== Homo sapiens WDR13 (WD repeat-containing protein 13) (entries 1 to 210 of 420) ==

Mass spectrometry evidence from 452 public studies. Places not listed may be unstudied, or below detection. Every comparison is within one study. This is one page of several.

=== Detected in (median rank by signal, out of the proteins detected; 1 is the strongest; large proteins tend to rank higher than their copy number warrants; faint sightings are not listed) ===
- temporal cortex: no. 780 of 4800 (2 studies, 670 to 900)
- perirhinal cortex: no. 1000 of 4900 (1 study)
- intestine: no. 800 of 2600 (1 study)
- entorhinal cortex: no. 1100 of 4800 (1 study)
- jejunal enteroids: no. 1400 of 6700 (1 study)
- cerebral cortex: no. 1400 of 5500 (5 studies, 1100 to 2400)
- NCI-H660 cells: no. 1800 of 9500 (1 study)
- iPSC-derived cortical neurons: no. 1400 of 5500 (2 studies, 1300 to 1500)
- pancreas: no. 1800 of 6200 (3 studies, 1700 to 3100)
- glomerulus: no. 1200 of 2900 (2 studies, 1200 to 1300)
- medulloblastoma tumor: no. 2100 of 8300 (1 study)
- glomeruli: no. 1400 of 4000 (2 studies, 1300 to 1600)
- platelets: no. 1400 of 3300 (4 studies, 650 to 1800)
- prefrontal cortex: no. 2200 of 8500 (1 study)
- dentate gyrus: no. 1700 of 4900 (1 study)
- cortical plate: no. 1200 of 2600 (1 study)
- choroid plexus organoids: no. 1900 of 6300 (1 study)
- motor cortex: no. 1400 of 3000 (1 study)
- jejunal mucosa: no. 2000 of 6400 (1 study)
- premotor cortex: no. 1500 of 3700 (1 study)
- Purkinje cells: no. 1500 of 3400 (1 study)
- LS180 cells: no. 2700 of 11000 (1 study)
- induced neurons: no. 2400 of 8700 (2 studies, 2200 to 2600)
- middle temporal gyrus: no. 1500 of 3200 (1 study)
- hippocampus: no. 1700 of 4200 (3 studies, 1500 to 3300)
- brainstem: no. 1700 of 4000 (1 study)
- brain: no. 1900 of 4700 (5 studies, 950 to 2400)
- prostate cancer organoids: no. 2300 of 7100 (1 study)
- kidney tubules: no. 2000 of 5000 (1 study)
- pancreatic islets: no. 2300 of 6900 (1 study)
- sensorimotor cortex: no. 1600 of 3200 (1 study)
- small airway: no. 1500 of 2600 (1 study)
- right atrium: no. 2100 of 5200 (2 studies, 2000 to 2300)
- SK-MEL-28 cells: no. 3100 of 11000 (1 study)
- left ventricle myocardium: no. 1600 of 2800 (1 study)
- white matter: no. 2200 of 5200 (2 studies, 2100 to 2300)
- skeletal muscle: no. 2100 of 4900 (2 studies, 1300 to 2900)
- medulloblastoma: no. 2700 of 7700 (2 studies, 2000 to 3400)
- skin organoid epidermis: no. 2600 of 7100 (1 study)
- T-REx-293 cells: no. 2900 of 8900 (1 study)
- jejunal enterocytes: no. 2400 of 6200 (1 study)
- placenta barrier model: no. 2600 of 7000 (1 study)
- substantia nigra: no. 2200 of 5000 (2 studies, 1300 to 3200)
- occipital cortex: no. 1900 of 3800 (1 study)
- olfactory bulb: no. 1800 of 3300 (1 study)
- head and neck squamous cell carcinoma tumor: no. 3000 of 9200 (1 study)
- skin: no. 2200 of 5000 (4 studies, 1900 to 2400)
- left atrium: no. 2300 of 5300 (1 study)
- cerebellum: no. 2000 of 3700 (2 studies, 1700 to 2300)
- adrenal gland: no. 2700 of 6900 (2 studies, 1900 to 3500)
- left ventricle: no. 2300 of 5000 (3 studies, 2200 to 3000)
- kidney cortex: no. 2600 of 6200 (1 study)
- glioblastoma: no. 3000 of 8300 (2 studies, 2800 to 3200)
- MD55A3 cells: no. 2900 of 7700 (1 study)
- skin fibroblasts: no. 2200 of 4500 (5 studies, 1300 to 3100)
- exocrine pancreas: no. 2700 of 6700 (1 study)
- monocyte-derived mature dendritic cells: no. 2100 of 3900 (1 study)
- cortical organoids: no. 2500 of 5400 (2 studies, 2400 to 2500)
- synovial membrane: no. 2800 of 7000 (1 study)
- heart: no. 2200 of 4300 (2 studies, 2100 to 2300)
- pheochromocytoma cells: no. 2000 of 3600 (1 study)
- honeycomb cyst airway: no. 2000 of 3500 (1 study)
- kidney: no. 2200 of 4200 (4 studies, 1600 to 3000)
- Hs 578T cells: no. 2500 of 5500 (1 study)
- lung adenocarcinoma cells: no. 2800 of 7100 (2 studies, 2800 to 2900)
- bronchoalveolar lavage fluid: no. 2300 of 4600 (1 study)
- stratum corneum: no. 2000 of 3500 (1 study)
- colon goblet cells: no. 2800 of 6800 (1 study)
- NCI-H1975 cells: no. 3100 of 7900 (1 study)
- LNCaP cells: no. 2800 of 6600 (3 studies, 2300 to 4500)
- vertebra bone marrow: no. 2600 of 5400 (1 study)
- lentoid bodies: no. 3300 of 8700 (1 study)
- articular chondrocytes: no. 3000 of 7200 (1 study)
- esophagus: no. 2700 of 5800 (3 studies, 2300 to 3600)
- colon submucosa/wall: no. 1900 of 3000 (1 study)
- aortic smooth muscle cells: no. 2600 of 5300 (1 study)
- HFFF-TERT fibroblasts (Homo sapiens with human cytomegalovirus): no. 3000 of 7300 (1 study)
- kidney tubulointerstitium: no. 2900 of 6800 (1 study)
- lung: no. 3300 of 8800 (3 studies, 3200 to 4700)
- HT-29 cells: no. 3500 of 9400 (2 studies, 3200 to 3800)
- melanoma: no. 3100 of 7300 (3 studies, 2600 to 3400)
- parietal cortex: no. 2200 of 3700 (1 study)
- blood platelets: no. 2300 of 4100 (1 study)
- myocardium: no. 1900 of 2800 (1 study)
- skin mast cells: no. 2000 of 2900 (1 study)
- blood neutrophils: no. 2300 of 3900 (2 studies, 1100 to 3400)
- exocrine pancreas parenchyma: no. 2800 of 5900 (1 study)
- meninges: no. 2000 of 3100 (1 study)
- SNU-387 cells: no. 2900 of 6300 (2 studies, 2600 to 3300)
- intestinal organoid monolayers (Homo sapiens with microbial community): no. 2900 of 6300 (1 study)
- olfactory mucosa: no. 2100 of 3300 (1 study)
- limbal epithelial stem cells: no. 2400 of 4100 (1 study)
- colorectal adenoma: no. 2700 of 5200 (2 studies, 2600 to 2800)
- LX-2 cells: no. 3200 of 7300 (2 studies, 2700 to 3600)
- kidney tubular epithelial cells: no. 3600 of 9200 (1 study)
- frontal cortex: no. 2400 of 3900 (4 studies, 1900 to 2500)
- iPSC-derived neurons: no. 3100 of 6900 (5 studies, 2800 to 4700)
- MFM223 and MDA-MB-231 cells: no. 3200 of 6900 (1 study)
- SUM159PT cells: no. 3100 of 6400 (1 study)
- pancreatic stroma: no. 2800 of 5300 (1 study)
- hepatocytes: no. 2800 of 5200 (1 study)
- SW1463 cells: no. 3600 of 8600 (1 study)
- TT cells: no. 3500 of 8100 (1 study)
- IMR-90 cells: no. 3400 of 7500 (1 study)
- organotypic epidermis: no. 3200 of 6700 (1 study)
- temporal lobe: no. 2400 of 3800 (1 study)
- kidney organoids: no. 2600 of 4200 (1 study)
- femoral artery: no. 2400 of 3600 (1 study)
- anterior lens capsule: no. 2900 of 5500 (1 study)
- liver sinusoidal endothelial cells: no. 3300 of 6800 (1 study)
- skin-derived mast cells: no. 2600 of 4100 (1 study)
- iPSC-derived endothelial cells: no. 3300 of 6700 (1 study)
- pelvis bone marrow: no. 3000 of 5500 (1 study)
- meibomian gland carcinoma cells: no. 2500 of 3800 (1 study)
- BT-474 cells: no. 3600 of 8000 (2 studies, 2700 to 4500)
- intestinal epithelial cell monolayers: no. 3000 of 5500 (1 study)
- skull bone marrow: no. 2700 of 4300 (1 study)
- testis: no. 3100 of 5700 (1 study)
- DLD-1 cells: no. 3300 of 6600 (5 studies, 1800 to 3700)
- H441 cells: no. 3600 of 7700 (2 studies, 3400 to 3800)
- mesenchymal stem cells: no. 3400 of 6900 (2 studies, 3000 to 3800)
- iPSC-derived astrocytes: no. 3400 of 6900 (2 studies, 3100 to 3800)
- Caco-2 cells: no. 3000 of 5200 (1 study)
- fibroblasts: no. 2800 of 4700 (3 studies, 1700 to 5200)
- patient-derived tumoroids: no. 3400 of 6600 (1 study)
- colon mucosa: no. 2900 of 4900 (1 study)
- Capan-2 cells: no. 2900 of 4900 (1 study)
- SaOS-2 cells: no. 3100 of 5400 (2 studies, 2200 to 4000)
- CA1 region of hippocampus: no. 3000 of 5300 (1 study)
- BJ-5ta cells: no. 3400 of 6400 (1 study)
- D283 Med cells: no. 4100 of 9600 (1 study)
- rectal cancer: no. 2700 of 4000 (1 study)
- prostate cancer cells: no. 4100 of 9600 (1 study)
- iPSC-derived astrocytes (Homo sapiens with JC polyomavirus): no. 3700 of 7600 (1 study)
- osteoblasts: no. 3600 of 7100 (1 study)
- breast tumor: no. 3000 of 4900 (3 studies, 2700 to 3300)
- interventricular septum: no. 3200 of 5400 (1 study)
- dermal fibroblasts: no. 3300 of 5800 (6 studies, 2900 to 4500)
- iPSC-derived dopaminergic neurons: no. 4000 of 8800 (1 study)
- enteroids: no. 3400 of 6300 (1 study)
- MDA-MB-468 cells: no. 4500 of 11000 (1 study)
- ARPE-19 cells: no. 3900 of 8300 (1 study)
- bronchial epithelial cells (Homo sapiens with Severe acute respiratory syndrome-related coronavirus): no. 3200 of 5400 (1 study)
- Merkel cell carcinoma xenograft tumor (Homo sapiens with Mus musculus): no. 4500 of 11000 (1 study)
- bronchial epithelial cells (Homo sapiens with Severe acute respiratory syndrome coronavirus 2): no. 3200 of 5400 (1 study)
- AML cells: no. 3500 of 6600 (1 study)
- bone marrow mesenchymal stem cells: no. 3600 of 7100 (1 study)
- hepatic stellate cells: no. 3500 of 6400 (1 study)
- primary hepatocytes: no. 3200 of 5400 (2 studies)
- iPSC-derived midbrain dopaminergic neurons: no. 3600 of 6800 (2 studies, 3500 to 3800)
- HEK293T cells: no. 3800 of 7400 (13 studies, middle half 3000 to 4800)
- peripheral blood mononuclear cells: no. 3600 of 6600 (1 study)
- osteosarcoma cells: no. 3800 of 7100 (1 study)
- mesangial cells: no. 3700 of 6800 (1 study)
- granulosa cells: no. 3400 of 5700 (1 study)
- glioma stem cells: no. 4100 of 8500 (2 studies, 2800 to 5500)
- thoracic aorta: no. 3700 of 6800 (1 study)
- MDA-MB-231 cells: no. 3800 of 7000 (7 studies, 2900 to 5000)
- skin tumor: no. 3600 of 6500 (1 study)
- U-87 MG cells: no. 4000 of 7900 (2 studies, 3700 to 4300)
- dermal microvascular endothelial cells: no. 3700 of 6700 (2 studies, 3100 to 4300)
- colorectal tumor: no. 4500 of 10000 (1 study)
- HUVEC-CS cells: no. 3500 of 5900 (1 study)
- Calu-3 cells (Homo sapiens with Severe acute respiratory syndrome coronavirus 2): no. 3900 of 7500 (2 studies, 3200 to 4700)
- HaCaT cells: no. 4100 of 8400 (3 studies, 2600 to 4600)
- cultured adipocytes: no. 3500 of 6000 (1 study)
- breast: no. 3700 of 6600 (2 studies, 3600 to 3800)
- H1299 cells: no. 4000 of 7500 (2 studies, 3400 to 4500)
- neutrophils: no. 3200 of 5000 (1 study)
- PANC-1 cells: no. 4100 of 7800 (3 studies, 3700 to 4700)
- 22Rv1 cells: no. 3500 of 6000 (2 studies, 3400 to 3700)
- GP2d cells: no. 3800 of 6700 (1 study)
- umbilical vein endothelial cells: no. 3700 of 6500 (1 study)
- oral squamous cell carcinoma: no. 3100 of 4600 (1 study)
- A549-hACE2 cells: no. 3800 of 6700 (1 study)
- iPSC-derived cardiomyocytes: no. 4300 of 8600 (2 studies, 2100 to 6400)
- cerebral organoids: no. 3900 of 7200 (4 studies, 1900 to 4400)
- ovarian tumor: no. 4000 of 7300 (3 studies, 3000 to 4100)
- liver metastasis: no. 3900 of 7000 (1 study)
- Ewing sarcoma cells: no. 4000 of 7300 (1 study)
- OVSAHO cells: no. 3300 of 5000 (1 study)
- A431 cells: no. 4100 of 7900 (1 study)
- SK-N-BE(2) cells: no. 4000 of 7600 (1 study)
- A549-hACE2 cells (Homo sapiens with Severe acute respiratory syndrome coronavirus 2): no. 3800 of 6700 (1 study)
- SW480 cells: no. 4200 of 7900 (5 studies, 3100 to 4800)
- MEG-01 cells: no. 4000 of 7300 (2 studies, 3800 to 4200)
- MV4-11 cells: no. 4000 of 7400 (3 studies, 4000 to 5700)
- bone marrow mesenchymal stromal cells: no. 3600 of 5800 (1 study)
- A549 cells: no. 4000 of 7400 (14 studies, middle half 3500 to 4400)
- A375 cells: no. 4000 of 7100 (6 studies, 3100 to 4700)
- colon cancer cells: no. 3700 of 6100 (1 study)
- iPSC-derived myoblasts: no. 3600 of 5700 (1 study)
- craniopharyngioma: no. 3500 of 5300 (1 study)
- LS1034 cells: no. 4200 of 7900 (1 study)
- transplanted colon organoids: no. 3300 of 4700 (1 study)
- Huh7 cells: no. 4200 of 7800 (6 studies, 3200 to 5700)
- CD34+ hematopoietic stem/progenitor cells: no. 4000 of 7000 (1 study)
- sperm: no. 4000 of 6800 (2 studies, 3200 to 4700)
- NCI-H929 cells: no. 4400 of 8500 (1 study)
- pleura: no. 3600 of 5500 (1 study)
- valve interstitial cells: no. 4200 of 7600 (1 study)
- Ramos cells: no. 3600 of 5500 (2 studies, 2500 to 4600)
- giant cell tumor of bone cells: no. 4100 of 7000 (1 study)
- memory T cells: no. 3600 of 5500 (1 study)
- HEK293 cells: no. 4200 of 7500 (18 studies, middle half 3700 to 5000)
- bronchial epithelial cells: no. 3600 of 5500 (1 study)
- pancreatic tumor: no. 4400 of 8200 (2 studies, 3700 to 5100)
- BT-20 cells: no. 4400 of 8100 (1 study)
- HMy2.C1R cells: no. 4300 of 7700 (1 study)
- PC-3 cells: no. 4100 of 7200 (6 studies, 2900 to 4600)